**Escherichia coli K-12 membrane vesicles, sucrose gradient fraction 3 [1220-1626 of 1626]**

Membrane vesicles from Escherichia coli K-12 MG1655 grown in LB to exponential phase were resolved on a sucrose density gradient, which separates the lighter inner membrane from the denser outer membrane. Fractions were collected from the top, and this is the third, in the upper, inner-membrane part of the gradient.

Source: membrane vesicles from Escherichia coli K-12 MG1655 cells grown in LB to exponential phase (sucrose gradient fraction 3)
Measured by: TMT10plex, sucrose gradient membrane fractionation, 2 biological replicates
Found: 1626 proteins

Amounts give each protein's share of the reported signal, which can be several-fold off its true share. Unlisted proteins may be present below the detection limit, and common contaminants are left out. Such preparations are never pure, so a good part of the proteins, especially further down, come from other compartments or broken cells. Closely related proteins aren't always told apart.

1220. gcvA, Glycine cleavage system transcriptional activator; 65 ppm
1221. alaE, L-alanine exporter AlaE; 65 ppm
1222. fdhE, Protein FdhE; 64 ppm
1223. ypjD, Inner membrane protein YpjD; 64 ppm
1224. yihG, 1-acylglycerol-3-phosphate O-acyltransferase YihG; 64 ppm
1225. cdaR, Carbohydrate diacid regulator; 64 ppm
1226. ubiI, 2-octaprenylphenol hydroxylase; 64 ppm
1227. glpR, Glycerol-3-phosphate regulon repressor; 64 ppm
1228. marC, UPF0056 inner membrane protein MarC; 64 ppm
1229. pcm, Protein-L-isoaspartate O-methyltransferase; 64 ppm
1230. rlmB, 23S rRNA (guanosine-2'-O-)-methyltransferase RlmB; 64 ppm
1231. ycaP, UPF0702 transmembrane protein YcaP; 63 ppm
1232. gltX, Glutamate--tRNA ligase; 63 ppm
1233. cvpA, Colicin V production protein; 63 ppm
1234. aaeB, p-hydroxybenzoic acid efflux pump subunit AaeB; 63 ppm
1235. gltD, Glutamate synthase [NADPH] small chain; 63 ppm
1236. ycbB, Probable L,D-transpeptidase YcbB; 62 ppm
1237. fimB, Type 1 fimbriae regulatory protein FimB; 62 ppm
1238. yjjI, Uncharacterized protein YjjI; 62 ppm
1239. wecC, UDP-N-acetyl-D-mannosamine dehydrogenase; 62 ppm
1240. yieE, Uncharacterized protein YieE; 62 ppm
1241. appC, Cytochrome bd-II ubiquinol oxidase subunit 1; 62 ppm
1242. ubiJ, Ubiquinone biosynthesis accessory factor UbiJ; 62 ppm
1243. lapA, Lipopolysaccharide assembly protein A; 62 ppm
1244. msrC, Free methionine-R-sulfoxide reductase; 61 ppm
1245. dnaQ, DNA polymerase III subunit epsilon; 61 ppm
1246. yihF, Uncharacterized protein YihF; 61 ppm
1247. yjjP, Probable succinate transporter subunit YjjP; 61 ppm
1248. ykgE, Uncharacterized protein YkgE; 61 ppm
1249. tatC, Sec-independent protein translocase protein TatC; 61 ppm
1250. rluD, Ribosomal large subunit pseudouridine synthase D; 61 ppm
1251. yfbR, 5'-deoxynucleotidase YfbR; 61 ppm
1252. ybiW, Probable dehydratase YbiW; 60 ppm, detected in 1 of 2
1253. mdfA, Multidrug transporter MdfA; 60 ppm
1254. cysE, Serine acetyltransferase; 60 ppm
1255. pyrH, Uridylate kinase; 60 ppm
1256. arsB, Arsenical pump membrane protein; 60 ppm
1257. glgC, Glucose-1-phosphate adenylyltransferase; 60 ppm
1258. ydeE, Uncharacterized MFS-type transporter YdeE; 59 ppm, detected in 1 of 2
1259. nrdR, Transcriptional repressor NrdR; 59 ppm, detected in 1 of 2
1260. aroC, Chorismate synthase; 59 ppm
1261. glk, Glucokinase; 58 ppm
1262. dnaC, Replicative helicase loader DnaC; 58 ppm
1263. eutB, Ethanolamine ammonia-lyase large subunit; 58 ppm
1264. abrB, Putative regulator AbrB; 58 ppm, detected in 1 of 2
1265. letA, Lipophilic envelope-spanning tunnel protein A; 58 ppm
1266. ydhF, Oxidoreductase YdhF; 58 ppm
1267. ydgK, Inner membrane protein YdgK; 58 ppm
1268. paaX, Transcriptional repressor PaaX; 58 ppm
1269. zraR, Transcriptional regulatory protein ZraR; 58 ppm
1270. dbpA, ATP-dependent RNA helicase DbpA; 58 ppm
1271. purU, Formyltetrahydrofolate deformylase; 58 ppm
1272. gltK, Glutamate/aspartate import permease protein GltK; 57 ppm
1273. pnuC, Nicotinamide riboside transporter PnuC; 57 ppm
1274. btuF, Vitamin B12-binding protein; 57 ppm
1275. ydcI, Uncharacterized HTH-type transcriptional regulator YdcI; 57 ppm
1276. glnH, Glutamine-binding periplasmic protein; 57 ppm
1277. agp, Glucose-1-phosphatase; 57 ppm
1278. yaeQ, Uncharacterized protein YaeQ; 57 ppm
1279. yajQ, Nucleotide-binding protein YajQ; 56 ppm
1280. yhbX, Putative transferase YhbX; 56 ppm
1281. ydiK, Putative transport protein YdiK; 56 ppm
1282. trmD, tRNA (guanine-N(1)-)-methyltransferase; 56 ppm
1283. kduD, 2-dehydro-3-deoxy-D-gluconate 5-dehydrogenase; 55 ppm
1284. thrB, Homoserine kinase; 55 ppm
1285. trkG, Trk system potassium uptake protein TrkG; 55 ppm
1286. truD, tRNA pseudouridine synthase D; 55 ppm
1287. mutM, Formamidopyrimidine-DNA glycosylase; 55 ppm
1288. lpxP, Lipid A biosynthesis palmitoleoyltransferase; 55 ppm
1289. carA, Carbamoyl phosphate synthase small chain; 55 ppm
1290. rnhB, Ribonuclease HII; 54 ppm
1291. galK, Galactokinase; 54 ppm
1292. plsY, Probable glycerol-3-phosphate acyltransferase; 54 ppm
1293. yebZ, Inner membrane protein YebZ; 54 ppm
1294. ynaE, Uncharacterized protein YnaE; 54 ppm
1295. drpB, Cell division protein DrpB; 54 ppm
1296. sbcB, Exodeoxyribonuclease I; 54 ppm
1297. can, Carbonic anhydrase 2; 54 ppm
1298. yidD, Putative membrane protein insertion efficiency factor; 54 ppm
1299. ybhM, Uncharacterized protein YbhM; 54 ppm
1300. leuE, Leucine efflux protein; 54 ppm
1301. tpiA, Triosephosphate isomerase; 53 ppm
1302. ybcJ, Putative RNA-binding protein YbcJ; 53 ppm
1303. rimP, Ribosome maturation factor RimP; 52 ppm
1304. argR, Arginine repressor; 52 ppm
1305. nfo, Endonuclease 4; 52 ppm
1306. ynfM, Inner membrane transport protein YnfM; 52 ppm
1307. fhuB, Iron(3+)-hydroxamate import system permease protein FhuB; 52 ppm
1308. bdcA, Cyclic-di-GMP-binding biofilm dispersal mediator protein; 51 ppm
1309. nanK, N-acetylmannosamine kinase; 51 ppm
1310. yqeJ, Uncharacterized protein YqeJ; 51 ppm
1311. selA, L-seryl-tRNA(Sec) selenium transferase; 51 ppm
1312. rsmD, Ribosomal RNA small subunit methyltransferase D; 51 ppm
1313. yciH, Uncharacterized protein YciH; 51 ppm
1314. yddA, Inner membrane ABC transporter ATP-binding protein YddA; 51 ppm
1315. rssB, Regulator of RpoS; 51 ppm
1316. sgcC, Putative permease IIC component; 50 ppm
1317. proW, Glycine betaine/proline betaine transport system permease protein ProW; 50 ppm
1318. ccmA, Cytochrome c biogenesis ATP-binding export protein CcmA; 50 ppm
1319. uspD, Universal stress protein D; 50 ppm
1320. hrpB, ATP-dependent RNA helicase HrpB; 50 ppm
1321. pstC, Phosphate transport system permease protein PstC; 50 ppm, detected in 1 of 2
1322. yfbU, UPF0304 protein YfbU; 50 ppm
1323. ruvC, Crossover junction endodeoxyribonuclease RuvC; 49 ppm
1324. murQ, N-acetylmuramic acid 6-phosphate etherase; 49 ppm
1325. aceK, Isocitrate dehydrogenase kinase/phosphatase; 49 ppm
1326. ldhA, D-lactate dehydrogenase; 49 ppm
1327. yajD, Putative HNH nuclease YajD; 49 ppm
1328. mglB, D-galactose/methyl-galactoside binding periplasmic protein MglB; 48 ppm, detected in 1 of 2
1329. yagG, Putative glycoside/cation symporter YagG; 48 ppm
1330. galE, UDP-glucose 4-epimerase; 48 ppm
1331. ygjV, Inner membrane protein YgjV; 48 ppm, detected in 1 of 2
1332. yihI, Der GTPase-activating protein YihI; 48 ppm
1333. yfgG, Protein YfgG; 48 ppm
1334. gshA, Glutamate--cysteine ligase; 48 ppm
1335. fepD, Ferric enterobactin transport system permease protein FepD; 47 ppm
1336. lysC, Lysine-sensitive aspartokinase 3; 47 ppm
1337. yeeR, Inner membrane protein YeeR; 47 ppm
1338. ypfN, UPF0370 protein YpfN; 47 ppm, detected in 1 of 2
1339. trmA, tRNA/tmRNA (uracil-C(5))-methyltransferase; 46 ppm
1340. ynjD, Uncharacterized ABC transporter ATP-binding protein YnjD; 46 ppm
1341. dusB, tRNA-dihydrouridine synthase B; 46 ppm
1342. evgA, DNA-binding transcriptional activator EvgA; 46 ppm
1343. recT, Protein RecT; 46 ppm
1344. atoC, Regulatory protein AtoC; 46 ppm
1345. recC, RecBCD enzyme subunit RecC; 45 ppm
1346. moaC, Cyclic pyranopterin monophosphate synthase; 45 ppm
1347. araJ, Putative transporter AraJ; 45 ppm
1348. efeO, Iron uptake system component EfeO; 45 ppm
1349. cusA, Cation efflux system protein CusA; 45 ppm
1350. ygcG, UPF0603 protein YgcG; 45 ppm
1351. yadE, Uncharacterized protein YadE; 45 ppm
1352. yehX, Glycine betaine uptake system ATP-binding protein YehX; 45 ppm
1353. melA, Alpha-galactosidase; 44 ppm
1354. leuA, 2-isopropylmalate synthase; 44 ppm
1355. yehY, Glycine betaine uptake system permease protein YehY; 44 ppm
1356. yqeF, Probable acetyl-CoA acetyltransferase; 44 ppm
1357. ynjF, Inner membrane protein YnjF; 44 ppm
1358. ybhL, Inner membrane protein YbhL; 44 ppm
1359. yeaH, UPF0229 protein YeaH; 43 ppm
1360. yqjF, Inner membrane protein YqjF; 43 ppm
1361. nudL, Uncharacterized Nudix hydrolase NudL; 43 ppm, detected in 1 of 2
1362. ilvE, Branched-chain-amino-acid aminotransferase; 43 ppm
1363. mltF, Membrane-bound lytic murein transglycosylase F; 42 ppm
1364. def, Peptide deformylase; 42 ppm
1365. cysW, Sulfate transport system permease protein CysW; 42 ppm, detected in 1 of 2
1366. bioD2, ATP-dependent dethiobiotin synthetase BioD 2; 42 ppm
1367. wecH, O-acetyltransferase WecH; 42 ppm
1368. folD, Bifunctional protein FolD; 42 ppm
1369. basR, Transcriptional regulatory protein BasR; 42 ppm
1370. psuT, Putative pseudouridine transporter; 42 ppm
1371. abpB, Anti-bacteriophage protein B; 42 ppm, detected in 1 of 2
1372. gudP, Probable galactarate/D-glucarate transporter GudP; 41 ppm, detected in 1 of 2
1373. ygcN, Probable electron transfer flavoprotein-quinone oxidoreductase YgcN; 41 ppm
1374. matP, Macrodomain Ter protein; 41 ppm
1375. yjeH, L-methionine/branched-chain amino acid exporter YjeH; 41 ppm
1376. tas, Protein tas; 41 ppm
1377. recG, ATP-dependent DNA helicase RecG; 40 ppm
1378. rssA, NTE family protein RssA; 40 ppm
1379. yaaJ, Uncharacterized transporter YaaJ; 40 ppm
1380. pepQ, Xaa-Pro dipeptidase; 40 ppm
1381. pdeR, Cyclic di-GMP phosphodiesterase PdeR; 40 ppm
1382. yqjI, Transcriptional regulator YqjI; 40 ppm
1383. yneE, Voltage-dependent anion channel-forming protein YneE; 40 ppm
1384. yeiE, Uncharacterized HTH-type transcriptional regulator YeiE; 39 ppm
1385. potG, Putrescine transport ATP-binding protein PotG; 39 ppm
1386. murB, UDP-N-acetylenolpyruvoylglucosamine reductase; 39 ppm
1387. purH, Bifunctional purine biosynthesis protein PurH; 39 ppm
1388. proA, Gamma-glutamyl phosphate reductase; 39 ppm
1389. mepK, Peptidoglycan L,D-endopeptidase MepK; 39 ppm
1390. epmB, L-lysine 2,3-aminomutase; 39 ppm
1391. hdfR, HTH-type transcriptional regulator HdfR; 39 ppm
1392. tus, DNA replication terminus site-binding protein; 39 ppm, detected in 1 of 2
1393. msrQ, Protein-methionine-sulfoxide reductase heme-binding subunit MsrQ; 39 ppm
1394. syd, Protein Syd; 39 ppm
1395. yafJ, Putative glutamine amidotransferase YafJ; 38 ppm
1396. ydeM, Anaerobic sulfatase-maturating enzyme homolog YdeM; 38 ppm, detected in 1 of 2
1397. kefF, Glutathione-regulated potassium-efflux system ancillary protein KefF; 38 ppm, detected in 1 of 2
1398. pyrB, Aspartate carbamoyltransferase catalytic subunit; 38 ppm
1399. lexA, LexA repressor; 38 ppm
1400. entB, Enterobactin synthase component B; 38 ppm
1401. dcm, DNA-cytosine methyltransferase; 37 ppm
1402. bdcR, HTH-type transcriptional repressor BdcR; 37 ppm, detected in 1 of 2
1403. ymgG, UPF0757 protein YmgG; 37 ppm
1404. uhpA, Transcriptional regulatory protein UhpA; 37 ppm
1405. xylH, Xylose transport system permease protein XylH; 37 ppm
1406. yigI, Medium/long-chain acyl-CoA thioesterase YigI; 37 ppm, detected in 1 of 2
1407. napG, Ferredoxin-type protein NapG; 37 ppm
1408. nanM, N-acetylneuraminate epimerase; 37 ppm, detected in 1 of 2
1409. rarD, Protein RarD; 37 ppm
1410. ubiC, Chorismate pyruvate-lyase; 37 ppm
1411. nanY, 2,7-anhydro-N-acetylneuraminate hydratase; 36 ppm, detected in 1 of 2
1412. moeA, Molybdopterin molybdenumtransferase; 36 ppm
1413. truB, tRNA pseudouridine synthase B; 36 ppm
1414. rsgA, Small ribosomal subunit biogenesis GTPase RsgA; 36 ppm
1415. murD, UDP-N-acetylmuramoylalanine--D-glutamate ligase; 36 ppm
1416. araE, Arabinose-proton symporter; 36 ppm
1417. feoA, Fe(2+) transport protein A; 36 ppm
1418. rimK, Ribosomal protein bS6--L-glutamate ligase; 35 ppm
1419. amn, AMP nucleosidase; 35 ppm
1420. potD, Spermidine/putrescine-binding periplasmic protein; 35 ppm
1421. katE, Catalase HPII; 35 ppm
1422. bcsA, Cellulose synthase catalytic subunit [UDP-forming]; 35 ppm
1423. nanE, Putative N-acetylmannosamine-6-phosphate 2-epimerase; 35 ppm
1424. yihN, Inner membrane protein YihN; 34 ppm
1425. nudC, NAD-capped RNA hydrolase NudC; 34 ppm
1426. truA, tRNA pseudouridine synthase A; 34 ppm
1427. gdhA, NADP-specific glutamate dehydrogenase; 34 ppm
1428. lit, Cell death peptidase; 34 ppm, detected in 1 of 2
1429. ytfK, Uncharacterized protein YtfK; 34 ppm
1430. lipB, Octanoyltransferase; 34 ppm
1431. yjhI, Uncharacterized HTH-type transcriptional regulator YjhI; 34 ppm
1432. lasT, Uncharacterized tRNA/rRNA methyltransferase LasT; 33 ppm
1433. kdpE, KDP operon transcriptional regulatory protein KdpE; 33 ppm
1434. gadA, Glutamate decarboxylase alpha; 33 ppm
1435. lgoR, Probable HTH-type transcriptional regulator LgoR; 33 ppm
1436. tcyJ, L-cystine-binding protein TcyJ; 33 ppm, detected in 1 of 2
1437. yghU, Disulfide-bond oxidoreductase YghU; 33 ppm, detected in 1 of 2
1438. psuG, Pseudouridine-5'-phosphate glycosidase; 32 ppm
1439. fucK, L-fuculokinase; 32 ppm
1440. araC, Arabinose operon regulatory protein; 32 ppm
1441. cmoM, tRNA 5-carboxymethoxyuridine methyltransferase; 32 ppm
1442. yfiE, Uncharacterized HTH-type transcriptional regulator YfiE; 32 ppm
1443. dapB, 4-hydroxy-tetrahydrodipicolinate reductase; 32 ppm
1444. thiP, Thiamine transport system permease protein ThiP; 32 ppm, detected in 1 of 2
1445. fumD, Fumarase D; 32 ppm
1446. nfuA, Fe/S biogenesis protein NfuA; 32 ppm
1447. relE, mRNA interferase toxin RelE; 31 ppm
1448. yeeN, Probable transcriptional regulatory protein YeeN; 31 ppm
1449. dgcT, Probable diguanylate cyclase DgcT; 31 ppm
1450. rdsA, Ribosomal RNA dihydrouridine synthase; 31 ppm
1451. rpmI, Large ribosomal subunit protein bL35; 31 ppm
1452. qorA, Quinone oxidoreductase 1; 30 ppm
1453. yjiR, Uncharacterized HTH-type transcriptional regulator YjiR; 30 ppm
1454. frmB, S-formylglutathione hydrolase FrmB; 30 ppm
1455. recN, DNA repair protein RecN; 30 ppm
1456. trmB, tRNA (guanine-N(7)-)-methyltransferase; 30 ppm
1457. greB, Transcription elongation factor GreB; 30 ppm
1458. wecB, UDP-N-acetylglucosamine 2-epimerase; 30 ppm
1459. yceM, Putative oxidoreductase YceM; 29 ppm
1460. yagF, D-xylonate dehydratase YagF; 29 ppm
1461. rimM, Ribosome maturation factor RimM; 29 ppm, detected in 1 of 2
1462. thiM, Hydroxyethylthiazole kinase; 29 ppm, detected in 1 of 2
1463. dsbC, Thiol:disulfide interchange protein DsbC; 29 ppm, detected in 1 of 2
1464. yffS, Uncharacterized protein YffS; 29 ppm
1465. ilvN, Acetolactate synthase isozyme 1 small subunit; 29 ppm, detected in 1 of 2
1466. tdcF, Putative reactive intermediate deaminase TdcF; 29 ppm
1467. mtlD, Mannitol-1-phosphate 5-dehydrogenase; 29 ppm, detected in 1 of 2
1468. fadA, 3-ketoacyl-CoA thiolase FadA; 29 ppm, detected in 1 of 2
1469. argA, Amino-acid acetyltransferase; 29 ppm
1470. ydfO, Uncharacterized protein YdfO; 28 ppm
1471. puuP, Putrescine importer PuuP; 28 ppm
1472. yehS, Uncharacterized protein YehS; 28 ppm, detected in 1 of 2
1473. ilvI, Acetolactate synthase isozyme 3 large subunit; 28 ppm
1474. gadE, Transcriptional regulator GadE; 28 ppm, detected in 1 of 2
1475. yhbE, Uncharacterized inner membrane transporter YhbE; 28 ppm
1476. fadM, Long-chain acyl-CoA thioesterase FadM; 28 ppm
1477. hslR, Heat shock protein 15; 27 ppm
1478. gluQ, Glutamyl-Q tRNA(Asp) synthetase; 27 ppm
1479. modE, DNA-binding transcriptional dual regulator ModE; 27 ppm
1480. ilvY, HTH-type transcriptional regulator IlvY; 27 ppm
1481. osmC, Peroxiredoxin OsmC; 27 ppm, detected in 1 of 2
1482. greA, Transcription elongation factor GreA; 27 ppm, detected in 1 of 2
1483. eptA, Phosphoethanolamine transferase EptA; 27 ppm
1484. ptsA, Multiphosphoryl transfer protein 2; 27 ppm
1485. ghrA, Glyoxylate/hydroxypyruvate reductase A; 27 ppm
1486. pepT, Peptidase T; 26 ppm
1487. cecR, HTH-type transcriptional dual regulator CecR; 26 ppm
1488. flgI, Flagellar P-ring protein; 26 ppm
1489. nikD, Nickel import ATP-binding protein NikD; 26 ppm
1490. intF, Prophage integrase IntF; 26 ppm, detected in 1 of 2
1491. gabT, 4-aminobutyrate aminotransferase GabT; 26 ppm, detected in 1 of 2
1492. ybeL, Uncharacterized protein YbeL; 25 ppm, detected in 1 of 2
1493. dsdC, HTH-type transcriptional regulator DsdC; 25 ppm
1494. cysU, Sulfate transport system permease protein CysT; 25 ppm
1495. trxB, Thioredoxin reductase; 25 ppm
1496. cohE, Prophage repressor CohE; 25 ppm
1497. ruvA, Holliday junction branch migration complex subunit RuvA; 25 ppm
1498. tilS, tRNA(Ile)-lysidine synthase; 25 ppm
1499. ynjI, Inner membrane protein YnjI; 24 ppm, detected in 1 of 2
1500. ulaR, HTH-type transcriptional regulator UlaR; 24 ppm, detected in 1 of 2
1501. purR, HTH-type transcriptional repressor PurR; 23 ppm
1502. yigL, Pyridoxal phosphate phosphatase YigL; 23 ppm
1503. smrB, Ribosome rescue factor SmrB; 23 ppm
1504. argI, Ornithine carbamoyltransferase subunit I; 23 ppm
1505. iclR, Transcriptional repressor IclR; 23 ppm
1506. tsuA, Thiosulfate transporter TsuA; 23 ppm
1507. malI, Maltose regulon regulatory protein MalI; 23 ppm
1508. ydjF, Uncharacterized HTH-type transcriptional regulator YdjF; 23 ppm
1509. dcuR, Transcriptional regulatory protein DcuR; 22 ppm
1510. hipA, Serine/threonine-protein kinase toxin HipA; 22 ppm
1511. yigB, 5-amino-6-(5-phospho-D-ribitylamino)uracil phosphatase YigB; 22 ppm
1512. ybaE, Uncharacterized protein YbaE; 22 ppm
1513. mmuP, Probable S-methylmethionine permease; 22 ppm
1514. rpoH, RNA polymerase sigma factor RpoH; 22 ppm
1515. melB, Melibiose permease; 22 ppm, detected in 1 of 2
1516. yieP, Uncharacterized HTH-type transcriptional regulator YieP; 22 ppm, detected in 1 of 2
1517. gatB, PTS system galactitol-specific EIIB component; 22 ppm, detected in 1 of 2
1518. rfaH, Transcription antitermination protein RfaH; 22 ppm
1519. gutQ, Arabinose 5-phosphate isomerase GutQ; 22 ppm
1520. tehA, Tellurite resistance protein TehA; 21 ppm
1521. xylR, Xylose operon regulatory protein; 21 ppm
1522. setB, Sugar efflux transporter B; 21 ppm, detected in 1 of 2
1523. smrA, Probable DNA endonuclease SmrA; 21 ppm
1524. ispU, Ditrans,polycis-undecaprenyl-diphosphate synthase ((2E,6E)-farnesyl-diphosphate specific); 21 ppm, detected in 1 of 2
1525. rpiR, HTH-type transcriptional regulator RpiR; 20 ppm
1526. metF, 5,10-methylenetetrahydrofolate reductase; 20 ppm
1527. yohF, Uncharacterized oxidoreductase YohF; 20 ppm
1528. fklB, FKBP-type 22 kDa peptidyl-prolyl cis-trans isomerase; 20 ppm, detected in 1 of 2
1529. azoR, FMN-dependent NADH:quinone oxidoreductase; 20 ppm
1530. glcC, Glc operon transcriptional activator; 20 ppm, detected in 1 of 2
1531. xerD, Tyrosine recombinase XerD; 20 ppm, detected in 1 of 2
1532. pxpC, 5-oxoprolinase subunit C; 20 ppm
1533. trpC, Tryptophan biosynthesis protein TrpCF; 19 ppm, detected in 1 of 2
1534. ybjN, Uncharacterized protein YbjN; 19 ppm, detected in 1 of 2
1535. yoaA, ATP-dependent DNA helicase YoaA; 19 ppm, detected in 1 of 2
1536. dacD, D-alanyl-D-alanine carboxypeptidase DacD; 19 ppm, detected in 1 of 2
1537. hcp, Hydroxylamine reductase; 19 ppm
1538. narP, Nitrate/nitrite response regulator protein NarP; 19 ppm
1539. prkB, Probable phosphoribulokinase; 19 ppm
1540. ribC, Riboflavin synthase; 19 ppm
1541. nnr, Bifunctional NAD(P)H-hydrate repair enzyme Nnr; 19 ppm
1542. aegA, Putative oxidoreductase AegA; 18 ppm
1543. yqeC, Uncharacterized protein YqeC; 18 ppm, detected in 1 of 2
1544. decR, DNA-binding transcriptional activator DecR; 18 ppm
1545. sbcD, Nuclease SbcCD subunit D; 18 ppm
1546. mdoD, Glucans biosynthesis protein D; 17 ppm
1547. insG, Transposase InsG for insertion sequence element IS4; 17 ppm
1548. asd, Aspartate-semialdehyde dehydrogenase; 17 ppm, detected in 1 of 2
1549. rnhA, Ribonuclease HI; 17 ppm, detected in 1 of 2
1550. srlR, Glucitol operon repressor; 17 ppm
1551. mdtG, Multidrug resistance protein MdtG; 17 ppm, detected in 1 of 2
1552. gpsA, Glycerol-3-phosphate dehydrogenase [NAD(P)+]; 17 ppm
1553. acrE, Multidrug export protein AcrE; 17 ppm
1554. pitB, Low-affinity inorganic phosphate transporter PitB; 17 ppm, detected in 1 of 2
1555. mazG, Nucleoside triphosphate pyrophosphohydrolase; 17 ppm
1556. mobA, Molybdenum cofactor guanylyltransferase; 17 ppm
1557. nimT, 2-nitroimidazole transporter; 16 ppm
1558. gshB, Glutathione synthetase; 16 ppm
1559. galS, HTH-type transcriptional regulator GalS; 16 ppm, detected in 1 of 2
1560. ftnB, Bacterial non-heme ferritin-like protein; 16 ppm
1561. ydhV, Uncharacterized oxidoreductase YdhV; 16 ppm
1562. ybiB, Uncharacterized protein YbiB; 16 ppm
1563. yciT, Uncharacterized HTH-type transcriptional regulator YciT; 15 ppm, detected in 1 of 2
1564. bglA, 6-phospho-beta-glucosidase BglA; 15 ppm
1565. pgaA, Poly-beta-1,6-N-acetyl-D-glucosamine export protein; 15 ppm
1566. pdeL, Cyclic di-GMP phosphodiesterase PdeL; 15 ppm, detected in 1 of 2
1567. glcB, Malate synthase G; 15 ppm
1568. fimD, Outer membrane usher protein FimD; 15 ppm
1569. yeaD, Putative glucose-6-phosphate 1-epimerase; 15 ppm
1570. apaG, Protein ApaG; 15 ppm
1571. yiiG, Uncharacterized protein YiiG; 15 ppm
1572. dosC, Diguanylate cyclase DosC; 15 ppm
1573. ycgB, Uncharacterized protein YcgB; 14 ppm
1574. rlmA, 23S rRNA (guanine(745)-N(1))-methyltransferase; 14 ppm, detected in 1 of 2
1575. idnO, 5-keto-D-gluconate 5-reductase; 14 ppm
1576. argE, Acetylornithine deacetylase; 14 ppm, detected in 1 of 2
1577. nrfD, Protein NrfD; 14 ppm
1578. folX, Dihydroneopterin triphosphate 2'-epimerase; 14 ppm, detected in 1 of 2
1579. kdsD, Arabinose 5-phosphate isomerase KdsD; 14 ppm, detected in 1 of 2
1580. mdtL, Multidrug resistance protein MdtL; 14 ppm, detected in 1 of 2
1581. msrA, Peptide methionine sulfoxide reductase MsrA; 13 ppm, detected in 1 of 2
1582. pgrR, HTH-type transcriptional regulator PgrR; 13 ppm, detected in 1 of 2
1583. yhhS, Uncharacterized MFS-type transporter YhhS; 13 ppm
1584. nfsB, Oxygen-insensitive NAD(P)H nitroreductase; 13 ppm
1585. exoX, Exodeoxyribonuclease 10; 13 ppm, detected in 1 of 2
1586. nhaR, Transcriptional activator protein NhaR; 13 ppm
1587. ygfA, 5-formyltetrahydrofolate cyclo-ligase; 13 ppm
1588. mak, Fructokinase; 13 ppm, detected in 1 of 2
1589. yecR, Uncharacterized protein YecR; 13 ppm
1590. qseB, Transcriptional regulatory protein QseB; 12 ppm, detected in 1 of 2
1591. metR, HTH-type transcriptional regulator MetR; 12 ppm
1592. ycbX, Uncharacterized protein YcbX; 12 ppm
1593. tdk, Thymidine kinase; 12 ppm
1594. ppiA, Peptidyl-prolyl cis-trans isomerase A; 12 ppm, detected in 1 of 2
1595. lspA, Lipoprotein signal peptidase; 12 ppm
1596. galR, HTH-type transcriptional regulator GalR; 12 ppm, detected in 1 of 2
1597. motB, Motility protein B; 12 ppm, detected in 1 of 2
1598. yafP, Uncharacterized N-acetyltransferase YafP; 11 ppm, detected in 1 of 2
1599. cho, Excinuclease cho; 11 ppm
1600. pgaB, Poly-beta-1,6-N-acetyl-D-glucosamine N-deacetylase; 11 ppm, detected in 1 of 2
1601. mutY, Adenine DNA glycosylase; 11 ppm
1602. selU, tRNA 2-selenouridine synthase; 11 ppm
1603. yjeJ, Uncharacterized protein YjeJ; 9.6 ppm, detected in 1 of 2
1604. glnE, Bifunctional glutamine synthetase adenylyltransferase/adenylyl-removing enzyme; 9.3 ppm, detected in 1 of 2
1605. dhaR, PTS-dependent dihydroxyacetone kinase operon regulatory protein; 9.2 ppm, detected in 1 of 2
1606. yeiQ, Uncharacterized oxidoreductase YeiQ; 8.9 ppm
1607. dgt, Deoxyguanosinetriphosphate triphosphohydrolase; 8.9 ppm
1608. gppA, Guanosine-5'-triphosphate,3'-diphosphate pyrophosphatase; 8.9 ppm, detected in 1 of 2
1609. ypeA, Acetyltransferase YpeA; 8.8 ppm, detected in 1 of 2
1610. ilvD, Dihydroxy-acid dehydratase; 8.8 ppm, detected in 1 of 2
1611. dmlA, D-malate dehydrogenase [decarboxylating]; 8.6 ppm
1612. sufD, Iron-sulfur cluster assembly protein SufD; 8.5 ppm
1613. cheA, Chemotaxis protein CheA; 7.8 ppm, detected in 1 of 2
1614. casC, CRISPR system Cascade subunit CasC; 7.6 ppm, detected in 1 of 2
1615. pepP, Xaa-Pro aminopeptidase; 6.5 ppm, detected in 1 of 2
1616. scpB, Methylmalonyl-CoA decarboxylase; 6.4 ppm, detected in 1 of 2
1617. bioH, Pimeloyl-[acyl-carrier protein] methyl ester esterase; 6.3 ppm, detected in 1 of 2
1618. yfiC, tRNA1(Val) (adenine(37)-N6)-methyltransferase; 5.8 ppm, detected in 1 of 2
1619. fhlA, Formate hydrogenlyase transcriptional activator FhlA; 5.5 ppm, detected in 1 of 2
1620. yjjW, Putative glycyl-radical enzyme activating enzyme YjjW; 5.3 ppm, detected in 1 of 2
1621. ogt, Methylated-DNA--protein-cysteine methyltransferase; 5.1 ppm
1622. yecM, Protein YecM; 4.9 ppm, detected in 1 of 2
1623. purF, Amidophosphoribosyltransferase; 4.7 ppm, detected in 1 of 2
1624. fdhF, Formate dehydrogenase H; 3.6 ppm, detected in 1 of 2
1625. dusC, tRNA-dihydrouridine(16) synthase; 2.8 ppm, detected in 1 of 2
1626. recB, RecBCD enzyme subunit RecB; 2.4 ppm, detected in 1 of 2